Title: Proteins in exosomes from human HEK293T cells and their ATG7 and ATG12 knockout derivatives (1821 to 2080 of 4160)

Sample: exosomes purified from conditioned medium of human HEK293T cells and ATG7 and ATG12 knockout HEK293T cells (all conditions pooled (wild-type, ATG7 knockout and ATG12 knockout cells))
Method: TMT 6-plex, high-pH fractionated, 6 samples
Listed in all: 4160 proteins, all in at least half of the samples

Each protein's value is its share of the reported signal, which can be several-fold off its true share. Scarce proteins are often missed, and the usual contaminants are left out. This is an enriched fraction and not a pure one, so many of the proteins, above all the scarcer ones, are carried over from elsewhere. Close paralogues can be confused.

CCDC8 Coiled-coil domain-containing protein 8 [Q9H0W5]  110 ppm, usual location: cytoplasm and cytoskeleton
SYT2 Synaptotagmin-2 [Q8N9I0]  110 ppm, usual location: cytoplasmic vesicle and secretory vesicle
PM20D2 Xaa-Arg dipeptidase [Q8IYS1]  110 ppm
NKAP NF-kappa-B-activating protein [Q8N5F7]  110 ppm, usual location: nucleus
MKI67 Proliferation marker protein Ki-67 [P46013]  110 ppm, usual location: chromosome and nucleus
MPST 3-mercaptopyruvate sulfurtransferase [P25325]  110 ppm, usual location: cytoplasm and mitochondrion
VAMP4 Vesicle-associated membrane protein 4 [O75379]  110 ppm, usual location: Golgi
PARD6B Partitioning defective 6 homolog beta [Q9BYG5]  110 ppm, usual location: cytoplasm and cell membrane
DLAT Dihydrolipoyllysine-residue acetyltransferase component of pyruvate dehydrogenase complex, mitochondrial [P10515]  110 ppm, usual location: mitochondrion
CPVL Probable serine carboxypeptidase CPVL [Q9H3G5]  110 ppm
CLPTM1 Putative lipid scramblase CLPTM1 [O96005]  110 ppm, usual location: membrane
RRP15 RRP15-like protein [Q9Y3B9]  110 ppm
COLGALT1 Procollagen galactosyltransferase 1 [Q8NBJ5]  110 ppm, usual location: endoplasmic reticulum
HOMER1 Homer protein homolog 1 [Q86YM7]  110 ppm, usual location: cytoplasm and postsynaptic density
DDX41 Probable ATP-dependent RNA helicase DDX41 [Q9UJV9]  110 ppm, usual location: nucleus and cytoplasm
C2orf72 Uncharacterized protein C2orf72 [A6NCS6]  110 ppm
GJC1 Gap junction gamma-1 protein [P36383]  110 ppm, usual location: cell membrane and cell junction
TMEM59 Transmembrane protein 59 [Q9BXS4]  110 ppm, usual location: late endosome membrane and lysosome
SMS Spermine synthase [P52788]  110 ppm
PLS1 Plastin-1 [Q14651]  110 ppm, usual location: cytoplasm and cell projection
FBXL20 F-box/LRR-repeat protein 20 [Q96IG2]  110 ppm, usual location: cytoplasm
FAT4 Protocadherin Fat 4 [Q6V0I7]  110 ppm, usual location: membrane
HEXB Beta-hexosaminidase subunit beta [P07686]  110 ppm, usual location: lysosome and cytoplasmic vesicle
ARHGEF39 Rho guanine nucleotide exchange factor 39 [Q8N4T4]  110 ppm, usual location: cell membrane
ITGA2B Integrin alpha-IIb [P08514]  100 ppm, usual location: membrane
AKT2 RAC-beta serine/threonine-protein kinase [P31751]  100 ppm, usual location: cytoplasm and nucleus
EEF1E1 Eukaryotic translation elongation factor 1 epsilon-1 [O43324]  100 ppm, usual location: cytoplasm and cytosol
COIL Coilin [P38432]  100 ppm, usual location: nucleus and cajal body
NCS1 Neuronal calcium sensor 1 [P62166]  100 ppm, usual location: Golgi and postsynaptic density
DIPK2A Divergent protein kinase domain 2A [Q8NDZ4]  100 ppm, usual location: cytoplasmic vesicle and copi-coated vesicle
FMR1 Fragile X messenger ribonucleoprotein 1 [Q06787]  100 ppm, usual location: cytoplasm and cytoplasmic ribonucleoprotein granule
FMNL3 Formin-like protein 3 [Q8IVF7]  100 ppm, usual location: cytoplasm and cell membrane
NOL9 Polynucleotide 5'-hydroxyl-kinase NOL9 [Q5SY16]  100 ppm, usual location: nucleus and nucleolus
H2AX Histone H2AX [P16104]  100 ppm, usual location: nucleus and chromosome
GPRIN3 G protein-regulated inducer of neurite outgrowth 3 [Q6ZVF9]  100 ppm
DLD Dihydrolipoyl dehydrogenase, mitochondrial [P09622]  100 ppm, usual location: mitochondrion and nucleus
UAP1 UDP-N-acetylhexosamine pyrophosphorylase [Q16222]  100 ppm, usual location: cytoplasm and cytosol
SLC38A1 Sodium-coupled neutral amino acid symporter 1 [Q9H2H9]  100 ppm, usual location: cell membrane
TSPAN14 Tetraspanin-14 [Q8NG11]  100 ppm, usual location: cell membrane
STRN Striatin [O43815]  100 ppm, usual location: cytoplasm and membrane
IFT27 Intraflagellar transport protein 27 homolog [Q9BW83]  100 ppm, usual location: cell projection and cilium
OSTF1 Osteoclast-stimulating factor 1 [Q92882]  100 ppm, usual location: cytoplasm
BAX Apoptosis regulator BAX [Q07812]  100 ppm, usual location: mitochondrion and cytoplasm
GPX3 Glutathione peroxidase 3 [P22352]  100 ppm, usual location: secreted
SHMT1 Serine hydroxymethyltransferase, cytosolic [P34896]  100 ppm, usual location: cytoplasm
TFIP11 Tuftelin-interacting protein 11 [Q9UBB9]  100 ppm, usual location: cytoplasm and nucleus
TSPAN7 Tetraspanin-7 [P41732]  100 ppm, usual location: membrane
MRE11 Double-strand break repair protein MRE11 [P49959]  100 ppm, usual location: nucleus and chromosome
PYCR3 Pyrroline-5-carboxylate reductase 3 [Q53H96]  100 ppm, usual location: cytoplasm
HBS1L HBS1-like protein [Q9Y450]  100 ppm, usual location: cytoplasm
NUMBL Numb-like protein [Q9Y6R0]  100 ppm, usual location: cytoplasm
AIP AH receptor-interacting protein [O00170]  100 ppm, usual location: cytoplasm
CNNM2 Metal transporter CNNM2 [Q9H8M5]  100 ppm, usual location: cell membrane
ACAP2 Arf-GAP with coiled-coil, ANK repeat and PH domain-containing protein 2 [Q15057]  100 ppm, usual location: cell membrane and endosome membrane
DCBLD2 Discoidin, CUB and LCCL domain-containing protein 2 [Q96PD2]  100 ppm, usual location: membrane
EEPD1 Endonuclease/exonuclease/phosphatase family domain-containing protein 1 [Q7L9B9]  100 ppm
TWF2 Twinfilin-2 [Q6IBS0]  100 ppm, usual location: cytoplasm and cytoskeleton
SEC16A Protein transport protein Sec16A [O15027]  100 ppm, usual location: endoplasmic reticulum and Golgi
MPDZ Multiple PDZ domain protein [O75970]  100 ppm, usual location: cell membrane and apical cell membrane
KCTD3 BTB/POZ domain-containing protein KCTD3 [Q9Y597]  100 ppm, usual location: cell membrane
PGM3 Phosphoacetylglucosamine mutase [O95394]  100 ppm
UQCRB Cytochrome b-c1 complex subunit 7 [P14927]  100 ppm, usual location: mitochondrion
PGP Glycerol-3-phosphate phosphatase [A6NDG6]  100 ppm
LARP7 La-related protein 7 [Q4G0J3]  100 ppm, usual location: nucleus and nucleoplasm
TRIM27 Zinc finger protein RFP [P14373]  100 ppm, usual location: nucleus and cytoplasm
SDHA Succinate dehydrogenase [ubiquinone] flavoprotein subunit, mitochondrial [P31040]  100 ppm, usual location: mitochondrion
ITGA7 Integrin alpha-7 [Q13683]  100 ppm, usual location: membrane
EXT2 Exostosin-2 [Q93063]  100 ppm, usual location: Golgi and endoplasmic reticulum
BLMH Bleomycin hydrolase [Q13867]  100 ppm, usual location: cytoplasm and cytoplasmic granule
NSFL1C NSFL1 cofactor p47 [Q9UNZ2]  100 ppm, usual location: nucleus and Golgi
CCNY Cyclin-Y [Q8ND76]  100 ppm, usual location: cell membrane and nucleus
DERA Deoxyribose-phosphate aldolase [Q9Y315]  100 ppm, usual location: cytoplasm and cytoplasmic granule
ARL6IP5 PRA1 family protein 3 [O75915]  100 ppm, usual location: endoplasmic reticulum and cell membrane
MOB4 MOB-like protein phocein [Q9Y3A3]  100 ppm, usual location: cytoplasm and perinuclear region
MAPK1 Mitogen-activated protein kinase 1 [P28482]  100 ppm, usual location: cytoplasm and cytoskeleton
ERGIC1 Endoplasmic reticulum-Golgi intermediate compartment protein 1 [Q969X5]  100 ppm, usual location: endoplasmic reticulum and Golgi
PSMD9 26S proteasome non-ATPase regulatory subunit 9 [O00233]  100 ppm
S100A9 Protein S100-A9 [P06702]  100 ppm, usual location: secreted and cytoplasm
PRKACA cAMP-dependent protein kinase catalytic subunit alpha [P17612]  100 ppm, usual location: cytoplasm and cell membrane
MAGOH Protein mago nashi homolog [P61326]  100 ppm, usual location: nucleus and cytoplasm
MCM6 DNA replication licensing factor MCM6 [Q14566]  100 ppm, usual location: nucleus and chromosome
CCNYL1 Cyclin-Y-like protein 1 [Q8N7R7]  100 ppm, usual location: cell membrane
CALD1 Caldesmon [Q05682]  99 ppm, usual location: cytoplasm and cytoskeleton
ABHD17B Alpha/beta hydrolase domain-containing protein 17B [Q5VST6]  99 ppm, usual location: cell membrane and recycling endosome membrane
PELI1 E3 ubiquitin-protein ligase pellino homolog 1 [Q96FA3]  99 ppm, usual location: chromosome
UBTF Nucleolar transcription factor 1 [P17480]  99 ppm, usual location: nucleus and nucleolus
MGAT1 Alpha-1,3-mannosyl-glycoprotein 2-beta-N-acetylglucosaminyltransferase [P26572]  99 ppm, usual location: Golgi and cytoplasm
CBARP Voltage-dependent calcium channel beta subunit-associated regulatory protein [Q8N350]  99 ppm, usual location: cytoplasmic vesicle and secretory vesicle
ERFE Erythroferrone [Q4G0M1]  98 ppm, usual location: secreted
ATOX1 Copper transport protein ATOX1 [O00244]  98 ppm
NUDT5 ADP-sugar pyrophosphatase [Q9UKK9]  98 ppm, usual location: nucleus
STAT1 Signal transducer and activator of transcription 1-alpha/beta [P42224]  98 ppm, usual location: cytoplasm and nucleus
RABAC1 Prenylated Rab acceptor protein 1 [Q9UI14]  98 ppm, usual location: cell membrane and cytoplasm
GMPPA Mannose-1-phosphate guanylyltransferase regulatory subunit alpha [Q96IJ6]  98 ppm, usual location: cytoplasm
OAF Out at first protein homolog [Q86UD1]  98 ppm
VAMP2 Vesicle-associated membrane protein 2 [P63027]  97 ppm, usual location: cytoplasmic vesicle and secretory vesicle
UPF1 Regulator of nonsense transcripts 1 [Q92900]  97 ppm, usual location: cytoplasm and p-body
GAB1 GRB2-associated-binding protein 1 [Q13480]  97 ppm
CMPK1 UMP-CMP kinase [P30085]  97 ppm, usual location: nucleus and cytoplasm
TRIP6 Thyroid receptor-interacting protein 6 [Q15654]  97 ppm, usual location: cytoplasm and cytoskeleton
STON1 Stonin-1 [Q9Y6Q2]  97 ppm, usual location: cytoplasm and membrane
SPATS2 Spermatogenesis-associated serine-rich protein 2 [Q86XZ4]  97 ppm, usual location: cytoplasm
HPCAL1/HPCA/NCALD Hippocalcin-like protein 1 [P37235]  96 ppm, usual location: membrane
MRTO4 mRNA turnover protein 4 homolog [Q9UKD2]  96 ppm, usual location: nucleus and nucleolus
GGT1/GGT3P/GGT2P Glutathione hydrolase 1 proenzyme [P19440]  96 ppm, usual location: cell membrane
GNS N-acetylglucosamine-6-sulfatase [P15586]  96 ppm, usual location: lysosome
GSS Glutathione synthetase [P48637]  96 ppm
BAG6 Large proline-rich protein BAG6 [P46379]  96 ppm, usual location: cytoplasm and cytosol
ITGA3 Integrin alpha-3 [P26006]  96 ppm, usual location: cell membrane and cell projection
DLG3 Disks large homolog 3 [Q92796]  96 ppm
TUBA1C Tubulin alpha-1C chain [Q9BQE3]  96 ppm, usual location: cytoplasm and cytoskeleton
SNRPG/SNRPGP15 Small nuclear ribonucleoprotein G [P62308]  96 ppm, usual location: cytoplasm and cytosol
TRA2B Transformer-2 protein homolog beta [P62995]  96 ppm, usual location: nucleus
FAM234B Protein FAM234B [A2RU67]  96 ppm, usual location: membrane and Golgi
KRI1 Protein KRI1 homolog [Q8N9T8]  95 ppm
AP3B1 AP-3 complex subunit beta-1 [O00203]  95 ppm, usual location: cytoplasmic vesicle and clathrin-coated vesicle membrane
CARM1 Histone-arginine methyltransferase CARM1 [Q86X55]  95 ppm, usual location: nucleus and cytoplasm
ARPC4 Actin-related protein 2/3 complex subunit 4 [P59998]  95 ppm, usual location: cytoplasm and cytoskeleton
RALBP1 RalA-binding protein 1 [Q15311]  95 ppm, usual location: cell membrane and cytoplasm
TMEM87A Transmembrane protein 87A [Q8NBN3]  95 ppm, usual location: cell membrane and Golgi
PCSK5 Proprotein convertase subtilisin/kexin type 5 [Q92824]  95 ppm, usual location: secreted and endomembrane system
RBM25 RNA-binding protein 25 [P49756]  94 ppm, usual location: nucleus and cytoplasm
FARSA Phenylalanine--tRNA ligase alpha subunit [Q9Y285]  94 ppm, usual location: cytoplasm
PRMT1 Protein arginine N-methyltransferase 1 [Q99873]  94 ppm, usual location: nucleus and nucleoplasm
NAXE NAD(P)H-hydrate epimerase [Q8NCW5]  94 ppm, usual location: mitochondrion and secreted
GPM6A Neuronal membrane glycoprotein M6-a [P51674]  94 ppm, usual location: cell membrane and cell projection
COL26A1 Collagen alpha-1(XXVI) chain [Q96A83]  94 ppm, usual location: secreted and extracellular space
LSAMP Limbic system-associated membrane protein [Q13449]  94 ppm, usual location: cell membrane
MPRIP Myosin phosphatase Rho-interacting protein [Q6WCQ1]  94 ppm, usual location: cytoplasm and cytoskeleton
PAM Peptidyl-glycine alpha-amidating monooxygenase [P19021]  94 ppm, usual location: cytoplasmic vesicle and secretory vesicle membrane
RPF2 Ribosome production factor 2 homolog [Q9H7B2]  94 ppm, usual location: nucleus and nucleolus
ITPA Inosine triphosphate pyrophosphatase [Q9BY32]  94 ppm, usual location: cytoplasm
ARHGAP22 Rho GTPase-activating protein 22 [Q7Z5H3]  94 ppm, usual location: cytoplasm and nucleus
LYPLA2 Acyl-protein thioesterase 2 [O95372]  94 ppm, usual location: cytoplasm
KIF14 Kinesin-like protein KIF14 [Q15058]  94 ppm, usual location: nucleus and cytoplasm
GPRC5B G-protein coupled receptor family C group 5 member B [Q9NZH0]  93 ppm, usual location: cell membrane and cytoplasmic vesicle membrane
SCARF2 Scavenger receptor class F member 2 [Q96GP6]  93 ppm, usual location: membrane
NPC2 NPC intracellular cholesterol transporter 2 [P61916]  93 ppm, usual location: secreted and endoplasmic reticulum
CSRP2 Cysteine and glycine-rich protein 2 [Q16527]  93 ppm, usual location: nucleus
CCDC86 Coiled-coil domain-containing protein 86 [Q9H6F5]  93 ppm, usual location: nucleus and chromosome
PDE8A High affinity cAMP-specific and IBMX-insensitive 3',5'-cyclic phosphodiesterase 8A [O60658]  93 ppm
INCENP Inner centromere protein [Q9NQS7]  93 ppm, usual location: nucleus and chromosome
PMVK Phosphomevalonate kinase [Q15126]  93 ppm, usual location: cytoplasm and cytosol
PGAP6 Post-GPI attachment to proteins factor 6 [Q9HCN3]  93 ppm, usual location: cell membrane and lysosome
HNRNPD Heterogeneous nuclear ribonucleoprotein D0 [Q14103]  93 ppm, usual location: nucleus and cytoplasm
UBA2 SUMO-activating enzyme subunit 2 [Q9UBT2]  93 ppm, usual location: cytoplasm and nucleus
COCH Cochlin [O43405]  93 ppm, usual location: secreted and extracellular space
TMEM106B Transmembrane protein 106B [Q9NUM4]  93 ppm, usual location: late endosome membrane and lysosome
ADCY6 Adenylate cyclase type 6 [O43306]  93 ppm, usual location: cell membrane and cell projection
SLC31A1 High affinity copper uptake protein 1 [O15431]  93 ppm, usual location: cell membrane and early endosome membrane
ATP5PD ATP synthase peripheral stalk subunit d, mitochondrial [O75947]  92 ppm, usual location: mitochondrion
CASKIN2 Caskin-2 [Q8WXE0]  92 ppm, usual location: cytoplasm
CAV1 Caveolin-1 [Q03135]  92 ppm, usual location: Golgi and cell membrane
SPAG1 Sperm-associated antigen 1 [Q07617]  92 ppm, usual location: cytoplasm and dynein axonemal particle
DPYSL3 Dihydropyrimidinase-related protein 3 [Q14195]  92 ppm, usual location: cytoplasm and cell projection
HS3ST3B1/HS3ST3A1 Heparan sulfate glucosamine 3-O-sulfotransferase 3B1 [Q9Y662]  92 ppm, usual location: Golgi
ISYNA1 Inositol-3-phosphate synthase 1 [Q9NPH2]  92 ppm, usual location: cytoplasm
AQR RNA helicase aquarius [O60306]  92 ppm, usual location: nucleus and nucleoplasm
PWP1 Periodic tryptophan protein 1 homolog [Q13610]  92 ppm, usual location: nucleus and nucleolus
RBM12B RNA-binding protein 12B [Q8IXT5]  92 ppm
CDCA8 Borealin [Q53HL2]  91 ppm, usual location: nucleus and nucleolus
KHDRBS3 KH domain-containing, RNA-binding, signal transduction-associated protein 3 [O75525]  91 ppm, usual location: nucleus
CD320 CD320 antigen [Q9NPF0]  91 ppm, usual location: cell membrane
CHCHD3 MICOS complex subunit MIC19 [Q9NX63]  91 ppm, usual location: mitochondrion and cytoplasm
CHST14 Carbohydrate sulfotransferase 14 [Q8NCH0]  91 ppm, usual location: Golgi
GTF3C1 General transcription factor 3C polypeptide 1 [Q12789]  91 ppm, usual location: nucleus
SUMO2 Small ubiquitin-related modifier 2 [P61956]  91 ppm, usual location: nucleus and pml body
B3GNT5 Lactosylceramide 1,3-N-acetyl-beta-D-glucosaminyltransferase [Q9BYG0]  91 ppm, usual location: Golgi
SHISA2 Protein shisa-2 homolog [Q6UWI4]  91 ppm, usual location: endoplasmic reticulum
UBE2K Ubiquitin-conjugating enzyme E2 K [P61086]  90 ppm, usual location: cytoplasm
ADAR Double-stranded RNA-specific adenosine deaminase [P55265]  90 ppm, usual location: cytoplasm and nucleus
RAB39A Ras-related protein Rab-39A [Q14964]  90 ppm, usual location: cell membrane and cytoplasmic vesicle
ULBP2/RAET1G/RAET1L UL16-binding protein 2 [Q9BZM5]  90 ppm, usual location: cell membrane and endoplasmic reticulum
RGN Regucalcin [Q15493]  90 ppm, usual location: cytoplasm
PTPRJ Receptor-type tyrosine-protein phosphatase eta [Q12913]  90 ppm, usual location: cell membrane and cell projection
DFFA DNA fragmentation factor subunit alpha [O00273]  90 ppm, usual location: cytoplasm
AP1M1 AP-1 complex subunit mu-1 [Q9BXS5]  89 ppm, usual location: Golgi and cytoplasmic vesicle
SON Protein SON [P18583]  89 ppm, usual location: nucleus
NANS N-acetylneuraminate-9-phosphate synthase [Q9NR45]  89 ppm
GGA1 ADP-ribosylation factor-binding protein GGA1 [Q9UJY5]  89 ppm, usual location: Golgi and endosome membrane
MTCH2 Mitochondrial carrier homolog 2 [Q9Y6C9]  89 ppm, usual location: mitochondrion
SH3PXD2B SH3 and PX domain-containing protein 2B [A1X283]  89 ppm, usual location: cytoplasm and cell projection
FAM171B Protein FAM171B [Q6P995]  89 ppm, usual location: cytoplasmic granule and membrane
SEC61B Protein transport protein Sec61 subunit beta [P60468]  89 ppm, usual location: endoplasmic reticulum
PLTP Phospholipid transfer protein [P55058]  89 ppm, usual location: secreted and nucleus
LYAR Cell growth-regulating nucleolar protein [Q9NX58]  89 ppm, usual location: nucleus and nucleolus
ZDHHC20 Palmitoyltransferase ZDHHC20 [Q5W0Z9]  89 ppm, usual location: Golgi and cell membrane
MTREX Exosome RNA helicase MTR4 [P42285]  89 ppm, usual location: nucleus and nucleoplasm
HDDC2 5'-deoxynucleotidase HDDC2 [Q7Z4H3]  89 ppm
COBLL1 Cordon-bleu protein-like 1 [Q53SF7]  89 ppm
PRKAR2B cAMP-dependent protein kinase type II-beta regulatory subunit [P31323]  88 ppm, usual location: cytoplasm and cell membrane
MYL1/MYL3 Myosin light chain 1/3, skeletal muscle isoform [P05976]  88 ppm
WDR43 WD repeat-containing protein 43 [Q15061]  88 ppm, usual location: nucleus and nucleolus
GAR1 H/ACA ribonucleoprotein complex subunit 1 [Q9NY12]  88 ppm, usual location: nucleus and nucleolus
PEPD Xaa-Pro dipeptidase [P12955]  88 ppm
UEVLD Ubiquitin-conjugating enzyme E2 variant 3 [Q8IX04]  88 ppm
SERINC3 Serine incorporator 3 [Q13530]  88 ppm, usual location: cell membrane and Golgi
HEG1 Protein HEG homolog 1 [Q9ULI3]  88 ppm, usual location: cell membrane and cell junction
TSN Translin [Q15631]  88 ppm, usual location: cytoplasm and nucleus
TRIM32 E3 ubiquitin-protein ligase TRIM32 [Q13049]  88 ppm, usual location: cytoplasm and mitochondrion
KIF2A Kinesin-like protein KIF2A [O00139]  88 ppm, usual location: cytoplasm and cytoskeleton
SMURF1 E3 ubiquitin-protein ligase SMURF1 [Q9HCE7]  87 ppm, usual location: cytoplasm and cell membrane
SYTL4 Synaptotagmin-like protein 4 [Q96C24]  87 ppm, usual location: membrane and cell membrane
AIFM1 Apoptosis-inducing factor 1, mitochondrial [O95831]  87 ppm, usual location: mitochondrion and cytoplasm
SEC23IP SEC23-interacting protein [Q9Y6Y8]  87 ppm, usual location: cytoplasmic vesicle and copii-coated vesicle membrane
DNAJB2 DnaJ homolog subfamily B member 2 [P25686]  87 ppm, usual location: cytoplasm and nucleus
SNRPD1 Small nuclear ribonucleoprotein Sm D1 [P62314]  87 ppm, usual location: cytoplasm and cytosol
GLUD1 Glutamate dehydrogenase 1, mitochondrial [P00367]  87 ppm, usual location: mitochondrion and endoplasmic reticulum
CILP2 Cartilage intermediate layer protein 2 [Q8IUL8]  87 ppm, usual location: secreted and extracellular space
CEP170 Centrosomal protein of 170 kDa [Q5SW79]  87 ppm, usual location: cytoplasm and cytoskeleton
SLC12A9 Solute carrier family 12 member 9 [Q9BXP2]  87 ppm, usual location: cell membrane and lysosome
ETFB Electron transfer flavoprotein subunit beta [P38117]  87 ppm, usual location: mitochondrion
NOL6 Nucleolar protein 6 [Q9H6R4]  87 ppm, usual location: nucleus and nucleolus
NOP10 H/ACA ribonucleoprotein complex subunit 3 [Q9NPE3]  87 ppm, usual location: nucleus and nucleolus
UROD Uroporphyrinogen decarboxylase [P06132]  87 ppm, usual location: cytoplasm and cytosol
EMC7 Endoplasmic reticulum membrane protein complex subunit 7 [Q9NPA0]  87 ppm, usual location: endoplasmic reticulum
RBM15 RNA-binding protein 15 [Q96T37]  87 ppm, usual location: nucleus and nucleoplasm
RBM28 RNA-binding protein 28 [Q9NW13]  86 ppm, usual location: nucleus and nucleolus
CARHSP1 Calcium-regulated heat-stable protein 1 [Q9Y2V2]  86 ppm, usual location: cytoplasm and p-body
COPZ1 Coatomer subunit zeta-1 [P61923]  86 ppm, usual location: cytoplasm and Golgi
AUP1 Lipid droplet-regulating VLDL assembly factor AUP1 [Q9Y679]  86 ppm, usual location: endoplasmic reticulum and lipid droplet
SCAMP2 Secretory carrier-associated membrane protein 2 [O15127]  86 ppm, usual location: Golgi and recycling endosome membrane
ATP8A1 Phospholipid-transporting ATPase IA [Q9Y2Q0]  86 ppm, usual location: cytoplasmic vesicle and secretory vesicle
ATP1B2 Sodium/potassium-transporting ATPase subunit beta-2 [P14415]  86 ppm, usual location: cell membrane
PDZD11 PDZ domain-containing protein 11 [Q5EBL8]  86 ppm, usual location: secreted and cytoplasm
GRHPR Glyoxylate reductase/hydroxypyruvate reductase [Q9UBQ7]  86 ppm
SLIT3 Slit homolog 3 protein [O75094]  86 ppm, usual location: secreted
ACTL6A Actin-like protein 6A [O96019]  86 ppm, usual location: nucleus
AKR7A2 Aflatoxin B1 aldehyde reductase member 2 [O43488]  86 ppm, usual location: mitochondrion and Golgi
NUP93 Nuclear pore complex protein Nup93 [Q8N1F7]  86 ppm, usual location: nucleus and nuclear pore complex
PSME2 Proteasome activator complex subunit 2 [Q9UL46]  86 ppm
PCDH17 Protocadherin-17 [O14917]  86 ppm, usual location: cell membrane
HMGA2 High mobility group protein HMGI-C [P52926]  85 ppm, usual location: nucleus
DHRS7 Dehydrogenase/reductase SDR family member 7 [Q9Y394]  85 ppm, usual location: endoplasmic reticulum
MAT2B Methionine adenosyltransferase 2 subunit beta [Q9NZL9]  85 ppm
EIF4E Eukaryotic translation initiation factor 4E [P06730]  85 ppm, usual location: cytoplasm and p-body
GPR50 Melatonin-related receptor [Q13585]  85 ppm, usual location: cell membrane and postsynaptic density
CYFIP2 Cytoplasmic FMR1-interacting protein 2 [Q96F07]  85 ppm, usual location: cytoplasm and nucleus
ARHGEF1 Rho guanine nucleotide exchange factor 1 [Q92888]  85 ppm, usual location: cytoplasm and membrane
RAB8B Ras-related protein Rab-8B [Q92930]  85 ppm, usual location: cell membrane and cytoplasmic vesicle
PPIH Peptidyl-prolyl cis-trans isomerase H [O43447]  85 ppm, usual location: nucleus and cytoplasm
TBC1D4 TBC1 domain family member 4 [O60343]  85 ppm, usual location: cytoplasm
LPCAT1 Lysophosphatidylcholine acyltransferase 1 [Q8NF37]  85 ppm, usual location: endoplasmic reticulum and Golgi
UBAP2L Ubiquitin-associated protein 2-like [Q14157]  85 ppm, usual location: nucleus and chromosome
IPO9 Importin-9 [Q96P70]  85 ppm, usual location: cytoplasm and nucleus
BMP7 Bone morphogenetic protein 7 [P18075]  85 ppm, usual location: secreted
PRC1 Protein regulator of cytokinesis 1 [O43663]  85 ppm, usual location: nucleus and cytoplasm
ARFIP1 Arfaptin-1 [P53367]  84 ppm, usual location: Golgi
FADS1 Acyl-CoA (8-3)-desaturase [O60427]  84 ppm, usual location: endoplasmic reticulum and mitochondrion
ERO1A ERO1-like protein alpha [Q96HE7]  84 ppm, usual location: endoplasmic reticulum and Golgi
DISP1 Protein dispatched homolog 1 [Q96F81]  84 ppm, usual location: membrane
ROBO2 Roundabout homolog 2 [Q9HCK4]  84 ppm, usual location: membrane
DHX57 Putative ATP-dependent RNA helicase DHX57 [Q6P158]  84 ppm
SYNGR2 Synaptogyrin-2 [O43760]  84 ppm, usual location: cytoplasmic vesicle membrane and cytoplasmic vesicle
TUFM Elongation factor Tu, mitochondrial [P49411]  84 ppm, usual location: mitochondrion
GPRC5C G-protein coupled receptor family C group 5 member C [Q9NQ84]  83 ppm, usual location: cell membrane and cytoplasmic vesicle membrane
ATXN2L Ataxin-2-like protein [Q8WWM7]  83 ppm, usual location: membrane and cytoplasm
MAP4 Microtubule-associated protein 4 [P27816]  83 ppm, usual location: cytoplasm and cytoskeleton
PCSK6 Proprotein convertase subtilisin/kexin type 6 [P29122]  83 ppm, usual location: secreted and endoplasmic reticulum
CBFB Core-binding factor subunit beta [Q13951]  83 ppm, usual location: nucleus